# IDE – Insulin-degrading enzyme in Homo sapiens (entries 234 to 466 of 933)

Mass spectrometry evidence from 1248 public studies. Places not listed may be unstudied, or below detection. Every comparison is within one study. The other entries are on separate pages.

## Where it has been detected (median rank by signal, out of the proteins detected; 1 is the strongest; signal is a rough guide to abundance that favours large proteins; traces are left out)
• embryoid bodies; #1300 of 7200 (1 study)
• HaCaT cells; #1000 of 4900 (6 studies, 520 to 1800)
• NB4 cells; #1000 of 4900 (2 studies, 1000 to 1100)
• kidney endothelial cells; #1400 of 8500 (1 study)
• H1792 cells; #800 of 2900 (1 study)
• ML-2 cells; #1100 of 5800 (1 study)
• HFFF-TERT fibroblasts (Homo sapiens with human cytomegalovirus); #1100 of 5800 (1 study)
• NCI-H292 cells; #680 of 2000 (1 study)
• alveoli; #560 of 1400 (1 study)
• MDA-MB-231 cells; #1000 of 4700 (35 studies, middle half 800 to 1500)
• SK-MEL-28 cells; #1600 of 11000 (1 study)
• iPSC-derived neural cells; #1400 of 8300 (1 study)
• cardiac endothelial cells; #1400 of 8400 (1 study)
• KMS-34 cells; #1000 of 4700 (1 study)
• aortic endothelial cells; #1200 of 6100 (2 studies)
• nasal epithelium ALI culture; #1000 of 4300 (1 study)
• Kasumi-1 cells; #1000 of 4500 (3 studies, 450 to 1200)
• prostate cancer organoids; #1300 of 7100 (1 study)
• LUHMES cells; #1000 of 4700 (2 studies, 950 to 1200)
• heart left ventricle; #1100 of 5500 (3 studies, 660 to 1400)
• Calu-3 cells (Homo sapiens with Severe acute respiratory syndrome coronavirus 2); #1300 of 7400 (4 studies, 840 to 1800)
• A-498 cells; #1100 of 5300 (2 studies, 1000 to 1200)
• U251 cells; #1100 of 5400 (3 studies, 860 to 1200)
• Huh7 cells; #1300 of 7200 (11 studies, middle half 950 to 1600)
• nasal epithelium ALI culture (Homo sapiens with Severe acute respiratory syndrome coronavirus 2); #1000 of 4300 (1 study)
• cardiac organoids; #1100 of 5200 (2 studies, 640 to 1600)
• DLD-1 cells; #1000 of 4200 (8 studies, middle half 890 to 1200)
• MO3.13 cells; #880 of 3200 (1 study)
• transplanted colon organoids; #1100 of 4700 (1 study)
• SQ20B cells; #890 of 3200 (1 study)
• PC-3 cells; #1200 of 5800 (10 studies, middle half 1000 to 1600)
• choroid plexus organoids; #1300 of 6300 (1 study)
• iPSC-derived endothelial cells; #1300 of 6700 (1 study)
• SW48 cells; #930 of 3400 (1 study)
• PLB-985 cells; #1200 of 5900 (1 study)
• pancreatic cancer cell lines; #940 of 3500 (1 study)
• liver spheroids; #1200 of 5900 (1 study)
• 92-1 cells; #870 of 2900 (1 study)
• synovial fibroblasts; #1200 of 6000 (1 study)
• HepG2 cells; #1200 of 5800 (21 studies, middle half 1000 to 1600)
• H226 cells; #900 of 3100 (1 study)
• ME-1 cells; #1200 of 5800 (1 study)
• RPE1 cells; #1000 of 3800 (4 studies, 790 to 1200)
• melanoma; #1400 of 7300 (3 studies, 1100 to 2300)
• HepAD38 cells; #1100 of 4400 (1 study)
• SIG-M5 cells; #1200 of 5800 (1 study)
• HD-MB03 cells; #1100 of 4300 (2 studies)
• EGI-1 cells; #1200 of 5800 (1 study)
• CHP-212 cells; #720 of 1900 (1 study)
• RKO cells; #1200 of 5200 (9 studies, middle half 1100 to 1700)
• iPSC-derived astrocytes (Homo sapiens with JC polyomavirus); #1400 of 7600 (1 study)
• SeAx cells; #960 of 3500 (1 study)
• EOL-1 cells; #1300 of 5900 (1 study)
• inner limiting membrane; #430 of 670 (1 study)
• CHLA-266 cells; #870 of 2700 (1 study)
• neutrophils; #1000 of 3900 (2 studies, 590 to 1500)
• bone marrow plasma cells; #1200 of 4900 (2 studies, 280 to 2100)
• internal thoracic artery endothelial cells; #910 of 3000 (1 study)
• C-28/I2 cells; #1000 of 3800 (1 study)
• mesenchymal stem cells; #1300 of 6300 (3 studies, 1300 to 1400)
• HL-60 cells; #1100 of 4600 (6 studies, 340 to 1800)
• testis; #1300 of 5700 (1 study)
• Hep3B2.1-7 cells; #1400 of 6600 (1 study)
• LNCaP cells; #1200 of 5000 (8 studies, middle half 950 to 1200)
• A1847 cells; #1100 of 4400 (1 study)
• right atrium; #1200 of 5200 (2 studies, 1100 to 1400)
• dermal lymphatic endothelial cells; #1200 of 4600 (1 study)
• colorectal tumor; #1200 of 5100 (4 studies, 800 to 1800)
• Calu-3 cells; #1500 of 7400 (2 studies, 1300 to 1600)
• PNT1A cells; #1200 of 5300 (1 study)
• Caki-2 cells; #970 of 3300 (1 study)
• pluripotent stem cells; #1300 of 5600 (1 study)
• K029A cells; #1400 of 6600 (1 study)
• dermal fibroblasts; #1300 of 5700 (9 studies, middle half 1100 to 2000)
• MOLM-13 cells; #1200 of 4800 (4 studies, 860 to 1600)
• MV4-11 cells; #1400 of 6300 (6 studies, 1200 to 2200)
• kidney tubulointerstitium; #1400 of 6800 (1 study)
• MM.1S cells; #1300 of 5600 (8 studies, middle half 900 to 1700)
• H9 embryonic stem cells; #1200 of 4600 (1 study)
• glioblastoma cells; #1400 of 6400 (5 studies, 400 to 4000)
• NCI-H2030 cells; #1300 of 5600 (2 studies, 1200 to 1500)
• SiHa cells; #670 of 1400 (1 study)
• iPSC-derived myoblasts; #1400 of 5700 (1 study)
• tumor pericytes; #1300 of 5600 (1 study)
• kidney cortex; #1400 of 6200 (1 study)
• bone marrow reticulocytes; #750 of 1700 (1 study)
• neuroblastoma cells; #1100 of 3800 (1 study)
• iPSC-derived cardiomyocytes; #1400 of 6000 (7 studies, 550 to 2400)
• dental pulp stem cells; #1200 of 4400 (1 study)
• NT2-D1 cells; #1300 of 4800 (1 study)
• MIA PaCa-2 cells; #1300 of 5200 (11 studies, middle half 1100 to 1400)
• EA.hy926 cells; #1600 of 7900 (2 studies, 1100 to 2200)
• gingival crevicular fluid (Homo sapiens with microbial community); #900 of 2500 (1 study)
• K562 cells; #1400 of 5900 (23 studies, middle half 820 to 1600)
• luminal progenitor cells; #1400 of 5800 (1 study)
• iPSC-derived cardiomyocyte differentiation culture; #1200 of 4400 (1 study)
• HEK293A cells; #1200 of 4400 (1 study)
• OE33 cells; #1200 of 4600 (2 studies, 550 to 1900)
• KGN cells; #1200 of 4100 (3 studies, 920 to 1900)
• pancreatic tumor; #1600 of 7600 (3 studies, 1500 to 2200)
• iPSC-derived cardiac cells; #1500 of 6800 (1 study)
• BJ-5ta cells; #1500 of 6400 (1 study)
• SK-N-BE(2) cells (Homo sapiens with Human alphaherpesvirus 3); #1400 of 5600 (1 study)
• fibroblasts; #1500 of 6800 (5 studies, 590 to 2400)
• OVCAR-8 cells; #1500 of 6300 (2 studies, 890 to 2000)
• SU-DIPGXIII cells; #940 of 2600 (1 study)
• left ventricle; #1300 of 5000 (5 studies, 1200 to 2100)
• MNT-1 cells; #1400 of 5800 (2 studies, 1000 to 1800)
• naive pluripotent stem cells; #1200 of 4300 (1 study)
• blood neutrophils; #1200 of 4300 (5 studies, 740 to 2600)
• BxPC-3 cells; #1100 of 3300 (3 studies, 1000 to 1100)
• SUIT-2 cells; #890 of 2300 (2 studies, 840 to 940)
• HPNE cells; #1300 of 4900 (1 study)
• low-grade serous ovarian carcinoma cell lines; #1400 of 5500 (1 study)
• OV231 cells; #1600 of 7200 (1 study)
• HCT-15 cells; #1400 of 5900 (2 studies, 1000 to 1900)
• cerebral organoids; #1500 of 6500 (6 studies, 1100 to 2500)
• blood; #880 of 2200 (2 studies, 630 to 1100)
• low-density neutrophils; #1100 of 3200 (1 study)
• Hs 766T cells; #920 of 2400 (2 studies, 900 to 940)
• left atrium; #1400 of 5300 (1 study)
• neural progenitor cells; #1600 of 7300 (3 studies, 1200 to 2900)
• KG-1a cells; #1500 of 6000 (1 study)
• astrocytes (Homo sapiens with Severe acute respiratory syndrome coronavirus 2); #1400 of 5600 (1 study)
• type 1 skeletal muscle fibers; #820 of 1900 (1 study)
• esophagus; #1100 of 3400 (5 studies, 720 to 1700)
• 1321N1 cells; #2000 of 11000 (1 study)
• bronchial epithelial cells; #1300 of 4600 (2 studies, 910 to 1700)
• jejunal enteroids; #1600 of 6700 (1 study)
• SH-SY5Y cells; #1700 of 7500 (13 studies, middle half 1200 to 1900)
• THP-1 cells (Homo sapiens with Semliki Forest virus); #1400 of 4900 (1 study)
• H441 cells; #1700 of 7700 (2 studies, 1600 to 1800)
• pancreatic stellate cells; #1300 of 4200 (1 study)
• tumor; #1500 of 6200 (1 study)
• MKN cells; #910 of 2200 (1 study)
• umbilical vein endothelial cells; #1400 of 5600 (4 studies, 1300 to 1600)
• iPSC-derived microglia; #1600 of 6500 (3 studies, 1100 to 1800)
• MDA-MB-415 cells; #1200 of 4000 (1 study)
• HUVEC-CS cells; #1500 of 5900 (1 study)
• NUGC cells; #920 of 2200 (1 study)
• astrocytes (Homo sapiens with Human immunodeficiency virus 1 with Severe acute respiratory syndrome coronavirus 2); #1500 of 5600 (1 study)
• SGBS preadipocytes; #1000 of 2600 (1 study)
• Mast97 cells; #1800 of 8700 (1 study)
• RPMI-8226 cells; #1500 of 6200 (2 studies, 1300 to 1800)
• THP-1 cells; #1400 of 5100 (15 studies, middle half 1300 to 1700)
• LP-1 cells; #1800 of 8100 (1 study)
• colon goblet cells; #1600 of 6800 (1 study)
• anus; #1000 of 2600 (1 study)
• Jurkat cells; #1600 of 6200 (17 studies, middle half 1200 to 1700)
• hepatic progenitor cells; #1200 of 3400 (1 study)
• hepatocyte-like cells; #1100 of 3300 (1 study)
• type 2 skeletal muscle fibers; #870 of 1900 (1 study)
• EBC-1 cells; #1700 of 7100 (1 study)
• liver metastasis; #1700 of 7000 (1 study)
• NCI-H1975 cells; #1500 of 5500 (2 studies, 940 to 2000)
• U-87 MG cells; #1400 of 5200 (4 studies, 270 to 2000)
• WM239A cells; #1700 of 7200 (1 study)
• HMy2.C1R cells; #1800 of 7700 (1 study)
• JSQ-3 cells; #1200 of 3300 (1 study)
• adrenal gland; #1600 of 6300 (3 studies, 1500 to 2100)
• MelJuSo cells; #1400 of 5000 (2 studies, 1300 to 1600)
• RPTEC/TERT1 cells; #1200 of 3300 (2 studies, 1100 to 1300)
• OCI-AML3 cells; #1300 of 4300 (3 studies, 1300 to 2500)
• MCF7-TR cells; #1100 of 3100 (1 study)
• upper respiratory tract swabs (Homo sapiens with Severe acute respiratory syndrome coronavirus 2); #720 of 1200 (1 study)
• CFPAC-1 cells; #960 of 2200 (2 studies, 910 to 1000)
• PANC-1 and stellate cell co-culture; #970 of 2200 (1 study)
• HBEC3-KT cells; #1400 of 4600 (1 study)
• SK-N-BE(2) cells; #1700 of 6600 (2 studies, 1600 to 1800)
• occipital artery; #1300 of 4200 (1 study)
• hepatic stellate cells; #1700 of 6400 (1 study)
• prostate cancer cells; #1800 of 7100 (3 studies, 950 to 2400)
• Hs 578T cells; #1600 of 5600 (2 studies, 640 to 2500)
• MAST109 cells; #2000 of 8700 (1 study)
• HPAC cells; #1000 of 2400 (3 studies, 720 to 1300)
• HK-2 cells (Homo sapiens with Severe acute respiratory syndrome coronavirus 2); #1400 of 4300 (1 study)
• HEL92.1.7 cells; #1600 of 5800 (1 study)
• ARPE-19 cells; #1700 of 6600 (2 studies, 1600 to 1800)
• OE19 cells; #1200 of 3200 (1 study)
• hematopoietic stem cells; #1200 of 3500 (1 study)
• myocardium; #1600 of 6000 (1 study)
• THP-1 macrophages; #1600 of 5500 (7 studies, 500 to 2500)
• NCH82 cells; #1100 of 2600 (1 study)
• lymph node perfusate; #820 of 1500 (1 study)
• tear fluid; #1200 of 3100 (4 studies, 710 to 2000)
• ovarian tumor; #1800 of 7300 (3 studies, 1600 to 1900)
• pancreas; #1600 of 5400 (4 studies, 1400 to 1900)
• OKF6/TERT1 cells; #1400 of 4100 (1 study)
• Caki-1 cells; #1000 of 2200 (3 studies, 710 to 1500)
• NCI-H660 cells; #2100 of 9500 (1 study)
• sputum; #950 of 1900 (2 studies, 890 to 1000)
• CD34+ hematopoietic stem/progenitor cells; #1800 of 7000 (1 study)
• LN-229 cells; #1200 of 2900 (1 study)
• iPS cells; #1300 of 3800 (4 studies, 960 to 1600)
• intermediate monocytes; #1400 of 4100 (1 study)
• coronary artery endothelial cells; #1400 of 3900 (4 studies, 1300 to 1800)
• HSB-2 cells; #1300 of 3300 (1 study)
• limbal epithelial stem cells; #1400 of 4100 (1 study)
• KM12SM cells; #1800 of 6700 (1 study)
• LOUCY cells; #1300 of 3600 (1 study)
• HFF-1 cells; #1500 of 4700 (4 studies, 900 to 1800)
• microglia; #1900 of 7200 (1 study)
• right ventricle myocardium; #1100 of 2600 (1 study)
• SW1710 cells; #1100 of 2500 (1 study)
• 2102Ep cells; #1300 of 3200 (1 study)
• CCRF-CEM cells; #1300 of 3600 (1 study)
• SUP-T1 cells; #1200 of 3100 (1 study)
• MUTZ-3 cells; #1400 of 4200 (1 study)
• A375R cells; #1700 of 5600 (1 study)
• iPSC-derived macrophages; #1500 of 4500 (4 studies, 1200 to 1800)
• BE(2)-C cells; #1600 of 5400 (2 studies, 1600 to 1700)
• colon; #1500 of 4400 (6 studies, 430 to 2000)
• iPSC-derived neurons; #1900 of 6900 (5 studies, 960 to 3600)
• KYSE-270 cells; #2000 of 8300 (1 study)
• MOLT-16 cells; #1300 of 3400 (1 study)
• skull; #1500 of 4200 (2 studies, 970 to 2000)
• T cells; #1400 of 3900 (6 studies, 980 to 2200)
• urine; #1100 of 2300 (1 study)
• PC-3 and PC-3M cells; #1200 of 2600 (1 study)
• PL45 cells; #1100 of 2500 (1 study)
• VCaP cells; #1800 of 6300 (2 studies, 1600 to 2000)
• ocular surface; #920 of 1600 (1 study)
• BT-20 cells; #1800 of 6000 (2 studies, 1600 to 1900)
• HFF-1 cells (Homo sapiens with Human betaherpesvirus 5); #1600 of 5100 (1 study)
• trophectoderm stem cells; #1300 of 3000 (1 study)
• bone marrow mesenchymal stromal cells; #1600 of 4800 (2 studies, 1100 to 2100)
• H460 cells; #1600 of 4800 (2 studies, 1500 to 1700)
• tumor interstitial fluid; #1100 of 2200 (1 study)
• SNU-387 cells; #1900 of 6300 (2 studies, 1700 to 2000)
• B-ALL cells; #1000 of 1800 (1 study)
• liver; #1600 of 4700 (19 studies, middle half 1500 to 2200)
• pancreatic stroma; #1000 of 2000 (1 study)
• Capan-2 cells; #1200 of 2400 (3 studies, 900 to 1900)